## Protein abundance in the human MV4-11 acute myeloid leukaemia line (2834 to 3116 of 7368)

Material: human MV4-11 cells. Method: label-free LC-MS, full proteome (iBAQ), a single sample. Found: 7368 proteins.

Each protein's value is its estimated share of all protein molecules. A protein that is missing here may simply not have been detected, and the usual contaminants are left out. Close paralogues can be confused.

rank,symbol,protein name,amount (ppm)
2834,LGALS3BP,Galectin-3-binding protein,29
2835,RAB3GAP2,Rab3 GTPase-activating protein non-catalytic subunit,29
2836,PDK3,"[Pyruvate dehydrogenase (acetyl-transferring)] kinase isozyme 3, mitochondrial",29
2837,SEH1L,Nucleoporin SEH1,29
2838,POGLUT3,Protein O-glucosyltransferase 3,29
2839,HLA-C,"HLA class I histocompatibility antigen, C alpha chain",29
2840,MLKL,Mixed lineage kinase domain-like protein,29
2841,PARVG,Gamma-parvin,29
2842,DDX55,ATP-dependent RNA helicase,29
2843,FCGR2A/FCGR2C,Low affinity immunoglobulin gamma Fc region receptor II-a,29
2844,MPI,Mannose-6-phosphate isomerase,29
2845,MYO18A,Unconventional myosin-XVIIIa,29
2846,SMIM7,Small integral membrane protein 7,29
2847,RMDN3,Regulator of microtubule dynamics protein 3,29
2848,ABCD1,ATP-binding cassette sub-family D member 1,29
2849,UBXN6,UBX domain-containing protein 6,29
2850,SEPTIN1,Septin,29
2851,ITK,Tyrosine-protein kinase ITK/TSK,29
2852,FCF1,rRNA-processing protein FCF1 homolog,29
2853,METTL5,rRNA N(6)-adenosine-methyltransferase METTL5,29
2854,PLOD1,"Procollagen-lysine,2-oxoglutarate 5-dioxygenase 1",29
2855,CD1A,T-cell surface glycoprotein CD1a,29
2856,RHOT1,Mitochondrial Rho GTPase 1,29
2857,PLOD3,Multifunctional procollagen lysine hydroxylase and glycosyltransferase LH3,29
2858,RGS10,Regulator of G-protein signaling 10,29
2859,NCF4,Neutrophil cytosol factor 4,29
2860,CDK2,Cyclin-dependent kinase 2,29
2861,YTHDC1,YTH domain-containing protein 1,29
2862,GRIPAP1,GRIP1-associated protein 1,28
2863,MAIP1,"m-AAA protease-interacting protein 1, mitochondrial",28
2864,SDAD1,Protein SDA1 homolog,28
2865,TUBG1/TUBG2,Tubulin gamma-1 chain,28
2866,GET4,Golgi to ER traffic protein 4 homolog,28
2867,OGT,UDP-N-acetylglucosamine--peptide N-acetylglucosaminyltransferase 110 kDa subunit,28
2868,MED30,Mediator of RNA polymerase II transcription subunit 30,28
2869,GABPA,GA-binding protein alpha chain,28
2870,PXK,PX domain-containing protein kinase-like protein,28
2871,INO80E,INO80 complex subunit E,28
2872,BAG2,BAG family molecular chaperone regulator 2,28
2873,STRN,Striatin,28
2874,ATG4B,Cysteine protease ATG4B,28
2875,CRAT,Carnitine O-acetyltransferase,28
2876,CCDC9,Coiled-coil domain-containing protein 9,28
2877,FBXO6,F-box only protein 6,28
2878,MYO1C,Unconventional myosin-Ic,28
2879,ELP1,Elongator complex protein 1,28
2880,PPWD1,Peptidylprolyl isomerase domain and WD repeat-containing protein 1,28
2881,ATAD1,Outer mitochondrial transmembrane helix translocase,28
2882,PIP4P1,"Type 1 phosphatidylinositol 4,5-bisphosphate 4-phosphatase",28
2883,RFXAP,Regulatory factor X-associated protein,28
2884,PEX16,Peroxisomal membrane protein PEX16,28
2885,MRPS18C,Small ribosomal subunit protein bS18m,28
2886,ZC3H18,Zinc finger CCCH domain-containing protein 18,28
2887,C2CD5,C2 domain-containing protein 5,28
2888,OSBPL8,Oxysterol-binding protein-related protein 8,28
2889,RDH11,Retinol dehydrogenase 11,28
2890,ZC3HAV1L,Zinc finger CCCH-type antiviral protein 1-like,28
2891,CLASP2,CLIP-associating protein 2,28
2892,COG4,Conserved oligomeric Golgi complex subunit 4,28
2893,PAF1,RNA polymerase II-associated factor 1 homolog,28
2894,MKNK1,MAP kinase-interacting serine/threonine-protein kinase 1,28
2895,PDCD11,Protein RRP5 homolog,28
2896,GOLGA7,Golgin subfamily A member 7,28
2897,ARFGEF1,Brefeldin A-inhibited guanine nucleotide-exchange protein 1,28
2898,ZNG1A/ZNG1C/ZNG1E/…,Zinc-regulated GTPase metalloprotein activator 1A,28
2899,WDR48,WD repeat-containing protein 48,28
2900,DEGS1,Sphingolipid delta(4)-desaturase DES1,28
2901,PGM1,Phosphoglucomutase-1,28
2902,REPS1,RalBP1-associated Eps domain-containing protein 1,28
2903,PIK3R4,Phosphoinositide 3-kinase regulatory subunit 4,28
2904,CD46,Membrane cofactor protein,28
2905,PRIM2,DNA primase large subunit,28
2906,ALDOC,Fructose-bisphosphate aldolase C,27
2907,SIPA1,Signal-induced proliferation-associated protein 1,27
2908,RBM42,RNA-binding protein 42,27
2909,GEMIN4,Gem-associated protein 4,27
2910,ANAPC4,Anaphase-promoting complex subunit 4,27
2911,TSC22D4,TSC22 domain family protein 4,27
2912,PAPSS1,Bifunctional 3'-phosphoadenosine 5'-phosphosulfate synthase 1,27
2913,PALM2AKAP2,PALM2-AKAP2 fusion protein,27
2914,TIMM29,Mitochondrial import inner membrane translocase subunit Tim29,27
2915,SPAST,Spastin,27
2916,RAD21,Double-strand-break repair protein rad21 homolog,27
2917,NOP16,Nucleolar protein 16,27
2918,FTO,Alpha-ketoglutarate-dependent dioxygenase FTO,27
2919,MED17,Mediator of RNA polymerase II transcription subunit 17,27
2920,TXNIP,Thioredoxin-interacting protein,27
2921,WNK1,Serine/threonine-protein kinase WNK1,27
2922,IL16,Pro-interleukin-16,27
2923,CUL4A,Cullin-4A,27
2924,VCPIP1,Deubiquitinating protein VCPIP1,27
2925,RCOR3,REST corepressor 3,27
2926,DNAJC13,DnaJ homolog subfamily C member 13,27
2927,RNASE3,Eosinophil cationic protein,27
2928,RWDD1,RWD domain-containing protein 1,27
2929,RPUSD3,Mitochondrial mRNA pseudouridine synthase RPUSD3,27
2930,KIF2C,Kinesin-like protein KIF2C,27
2931,GALNT1,Polypeptide N-acetylgalactosaminyltransferase 1,27
2932,SLC37A4,Glucose-6-phosphate exchanger SLC37A4,27
2933,RRP8,Ribosomal RNA-processing protein 8,27
2934,SLC39A11,Zinc transporter ZIP11,27
2935,TBC1D9B,TBC1 domain family member 9B,27
2936,RNF113A,E3 ubiquitin-protein ligase RNF113A,27
2937,UBE2T,Ubiquitin-conjugating enzyme E2 T,27
2938,CRK,Adapter molecule crk,27
2939,TBC1D22A,TBC1 domain family member 22A,27
2940,FCGR1A/FCGR1BP,High affinity immunoglobulin gamma Fc receptor I,27
2941,ALKBH5,RNA demethylase ALKBH5,27
2942,ZW10,Centromere/kinetochore protein zw10 homolog,27
2943,MRPL27,Large ribosomal subunit protein bL27m,27
2944,WDHD1,WD repeat and HMG-box DNA-binding protein 1,27
2945,CIAO2B,Cytosolic iron-sulfur assembly component 2B,27
2946,TMPPE,Transmembrane protein with metallophosphoesterase domain,27
2947,NUDT14,Uridine diphosphate glucose pyrophosphatase NUDT14,27
2948,GINS1,DNA replication complex GINS protein PSF1,27
2949,TAF8,Transcription initiation factor TFIID subunit 8,27
2950,FAR1,Fatty acyl-CoA reductase 1,27
2951,RAB34,Ras-related protein Rab-34,27
2952,TRMT61A,tRNA (adenine(58)-N(1))-methyltransferase catalytic subunit TRMT61A,27
2953,RUNX2,Runt-related transcription factor 2,27
2954,TTYH3,Protein tweety homolog 3,27
2955,FPGT,Fucose-1-phosphate guanylyltransferase,27
2956,CCZ1/CCZ1B,Vacuolar fusion protein CCZ1 homolog,27
2957,VPS53,Vacuolar protein sorting-associated protein 53 homolog,27
2958,ALDH1A3,Retinaldehyde dehydrogenase 3,27
2959,KYNU,Kynureninase,27
2960,FOXRED1,FAD-dependent oxidoreductase domain-containing protein 1,27
2961,TERF2,Telomeric repeat-binding factor 2,27
2962,TMEM50A,Transmembrane protein 50A,27
2963,RTF2,Replication termination factor 2,27
2964,NDUFAF6,"NADH dehydrogenase (ubiquinone) complex I, assembly factor 6",27
2965,RANBP9,Ran-binding protein 9,27
2966,ZFP91,E3 ubiquitin-protein ligase ZFP91,27
2967,STX10,Syntaxin-10,27
2968,CLPTM1,Putative lipid scramblase CLPTM1,26
2969,TMEM38B,Trimeric intracellular cation channel type B,26
2970,CRYZL1,Quinone oxidoreductase-like protein 1,26
2971,RNF40,E3 ubiquitin-protein ligase BRE1B,26
2972,ABCD3,ATP-binding cassette sub-family D member 3,26
2973,ABHD12,Lysophosphatidylserine lipase ABHD12,26
2974,AATF,Protein AATF,26
2975,GTF2H3,General transcription factor IIH subunit 3,26
2976,TRAPPC6A,Trafficking protein particle complex subunit 6A,26
2977,VRK3,Serine/threonine-protein kinase VRK3,26
2978,MOB4,MOB-like protein phocein,26
2979,PIP4K2A,Phosphatidylinositol 5-phosphate 4-kinase type-2 alpha,26
2980,TOE1,Target of EGR1 protein 1,26
2981,DCP1A,mRNA-decapping enzyme 1A,26
2982,XYLB,Xylulose kinase,26
2983,ATG12,Ubiquitin-like protein ATG12,26
2984,ZCCHC8,Zinc finger CCHC domain-containing protein 8,26
2985,RALBP1,RalA-binding protein 1,26
2986,EIF2B2,Translation initiation factor eIF2B subunit beta,26
2987,COMMD10,COMM domain-containing protein 10,26
2988,HS1BP3,HCLS1-binding protein 3,26
2989,NUDCD3,NudC domain-containing protein 3,26
2990,HERC4,Probable E3 ubiquitin-protein ligase HERC4,26
2991,DCUN1D5,DCN1-like protein 5,26
2992,CHEK2,Serine/threonine-protein kinase Chk2,26
2993,NPLOC4,Nuclear protein localization protein 4 homolog,26
2994,POLR1A,DNA-directed RNA polymerase I subunit RPA1,26
2995,CCDC12,Coiled-coil domain-containing protein 12,26
2996,GLA,Alpha-galactosidase A,26
2997,GPATCH11,G patch domain-containing protein 11,26
2998,HSPA13,Heat shock 70 kDa protein 13,26
2999,POLR1B,DNA-directed RNA polymerase I subunit RPA2,26
3000,HARS2,"Histidine--tRNA ligase, mitochondrial",26
3001,CASP1,Caspase-1,26
3002,CST3,Cystatin-C,26
3003,POLA2,DNA polymerase alpha subunit B,26
3004,TDP2,Tyrosyl-DNA phosphodiesterase 2,26
3005,DUSP12,Dual specificity protein phosphatase 12,26
3006,DIDO1,Death-inducer obliterator 1,26
3007,DDX41,Probable ATP-dependent RNA helicase DDX41,26
3008,MECP2,Methyl-CpG-binding protein 2,26
3009,PLP2,Proteolipid protein 2,26
3010,SLC4A1AP,Kanadaptin,26
3011,TXLNG,Gamma-taxilin,26
3012,CREB1,Cyclic AMP-responsive element-binding protein 1,26
3013,RABEP2,Rab GTPase-binding effector protein 2,26
3014,C1D,Nuclear nucleic acid-binding protein C1D,26
3015,EXOC5,Exocyst complex component 5,25
3016,ARHGAP15,Rho GTPase-activating protein 15,25
3017,SRGAP2,SLIT-ROBO Rho GTPase-activating protein 2,25
3018,LRRC8C,Volume-regulated anion channel subunit LRRC8C,25
3019,TMA16,Translation machinery-associated protein 16,25
3020,SLAIN2,SLAIN motif-containing protein 2,25
3021,UTP3,Something about silencing protein 10,25
3022,ASCC1,Activating signal cointegrator 1 complex subunit 1,25
3023,CAMK4,Calcium/calmodulin-dependent protein kinase type IV,25
3024,NOB1,RNA-binding protein NOB1,25
3025,GRK6,G protein-coupled receptor kinase 6,25
3026,MKI67,Proliferation marker protein Ki-67,25
3027,MCCC1,"Methylcrotonoyl-CoA carboxylase subunit alpha, mitochondrial",25
3028,SBNO1,Protein strawberry notch homolog 1,25
3029,SEC24A,Protein transport protein Sec24A,25
3030,CKB,Creatine kinase B-type,25
3031,TRIM22,E3 ubiquitin-protein ligase TRIM22,25
3032,ARL6IP6,ADP-ribosylation factor-like protein 6-interacting protein 6,25
3033,PRKD2,Serine/threonine-protein kinase D2,25
3034,BRIX1,Ribosome biogenesis protein BRX1 homolog,25
3035,EXOC1,Exocyst complex component 1,25
3036,POU2F1,"POU domain, class 2, transcription factor 1",25
3037,RIC8A,Chaperone Ric-8A,25
3038,RAB8B,Ras-related protein Rab-8B,25
3039,HPS6,BLOC-2 complex member HPS6,25
3040,FAM91A1,Protein FAM91A1,25
3041,LNPK,Endoplasmic reticulum junction formation protein lunapark,25
3042,IL3RA,Interleukin-3 receptor subunit alpha,25
3043,L2HGDH,"L-2-hydroxyglutarate dehydrogenase, mitochondrial",25
3044,DHX29,ATP-dependent RNA helicase DHX29,25
3045,ITPR1,"Inositol 1,4,5-trisphosphate-gated calcium channel ITPR1",25
3046,MORF4L2,Mortality factor 4-like protein 2,25
3047,PATL1,Protein PAT1 homolog 1,25
3048,NDUFAF7,"Protein arginine methyltransferase NDUFAF7, mitochondrial",25
3049,NRBF2,Nuclear receptor-binding factor 2,25
3050,POLB,DNA polymerase beta,25
3051,TBL3,Transducin beta-like protein 3,25
3052,KEAP1,Kelch-like ECH-associated protein 1,25
3053,SDE2,Splicing regulator SDE2,25
3054,TUBGCP3,Gamma-tubulin complex component 3,25
3055,DNAJB12,DnaJ homolog subfamily B member 12,25
3056,TRAPPC12,Trafficking protein particle complex subunit 12,25
3057,UNC119B,Protein unc-119 homolog B,25
3058,ZBTB33,Transcriptional regulator Kaiso,25
3059,EDC3,Enhancer of mRNA-decapping protein 3,25
3060,KDSR,3-ketodihydrosphingosine reductase,25
3061,TRAPPC11,Trafficking protein particle complex subunit 11,25
3062,CHCHD5,Coiled-coil-helix-coiled-coil-helix domain-containing protein 5,25
3063,ABHD17B,Alpha/beta hydrolase domain-containing protein 17B,25
3064,SCAMP1,Secretory carrier-associated membrane protein 1,25
3065,Mgu,Uroporphyrinogen-III synthase,25
3066,NIFK,MKI67 FHA domain-interacting nucleolar phosphoprotein,25
3067,MCU,"Calcium uniporter protein, mitochondrial",25
3068,LHPP,Phospholysine phosphohistidine inorganic pyrophosphate phosphatase,25
3069,AAR2,Protein AAR2 homolog,25
3070,SON,Protein SON,24
3071,NMRAL1,NmrA-like family domain-containing protein 1,24
3072,BCKDK,Branched-chain alpha-ketoacid dehydrogenase kinase,24
3073,S100A10,Protein S100-A10,24
3074,POLR3B,DNA-directed RNA polymerase III subunit RPC2,24
3075,DDX20,Probable ATP-dependent RNA helicase DDX20,24
3076,LARS2,"Leucine--tRNA ligase, mitochondrial",24
3077,CWC27,Spliceosome-associated protein CWC27 homolog,24
3078,DDX54,ATP-dependent RNA helicase DDX54,24
3079,ATXN2,Ataxin-2,24
3080,DHRS4,Dehydrogenase/reductase SDR family member 4,24
3081,STRBP,Spermatid perinuclear RNA-binding protein,24
3082,TRMT1L,tRNA (guanine(27)-N(2))-dimethyltransferase,24
3083,MAPRE3,Microtubule-associated protein RP/EB family member 3,24
3084,MED4,Mediator of RNA polymerase II transcription subunit 4,24
3085,SLC30A5,Proton-coupled zinc antiporter SLC30A5,24
3086,SLC30A6,Zinc transporter 6,24
3087,DECR2,"Peroxisomal 2,4-dienoyl-CoA reductase [(3E)-enoyl-CoA-producing]",24
3088,SUPT6H,Transcription elongation factor SPT6,24
3089,VAC14,Protein VAC14 homolog,24
3090,ERI3,ERI1 exoribonuclease 3,24
3091,NACC1,Nucleus accumbens-associated protein 1,24
3092,SLC52A2,"Solute carrier family 52, riboflavin transporter, member 2",24
3093,KPTN,KICSTOR complex protein kaptin,24
3094,VPS13C,Intermembrane lipid transfer protein VPS13C,24
3095,GNAQ,Guanine nucleotide-binding protein G(q) subunit alpha,24
3096,LAMTOR3,Ragulator complex protein LAMTOR3,24
3097,LARP4,La-related protein 4,24
3098,CRTC1,CREB-regulated transcription coactivator 1,24
3099,ROCK2,Rho-associated protein kinase 2,24
3100,PTPN1,Tyrosine-protein phosphatase non-receptor type 1,24
3101,CRNKL1,Crooked neck-like protein 1,24
3102,ACAD8,"Isobutyryl-CoA dehydrogenase, mitochondrial",24
3103,EEF1AKMT1,EEF1A lysine methyltransferase 1,24
3104,PCGF6,Polycomb group RING finger protein 6,24
3105,TNFAIP8L2,Tumor necrosis factor alpha-induced protein 8-like protein 2,24
3106,ERAL1,"GTPase Era, mitochondrial",24
3107,PI4K2A,Phosphatidylinositol 4-kinase type 2-alpha,24
3108,SF3B4,Splicing factor 3B subunit 4,24
3109,TEX30,Testis-expressed protein 30,24
3110,KDM3B,Lysine-specific demethylase 3B,24
3111,BAG1,BAG family molecular chaperone regulator 1,24
3112,ATP2A3,Sarcoplasmic/endoplasmic reticulum calcium ATPase 3,24
3113,PIGT,GPI-anchor transamidase component PIGT,24
3114,PAK4,Serine/threonine-protein kinase PAK 4,24
3115,GMEB2,Glucocorticoid modulatory element-binding protein 2,24
3116,EXOC3,Exocyst complex component 3,24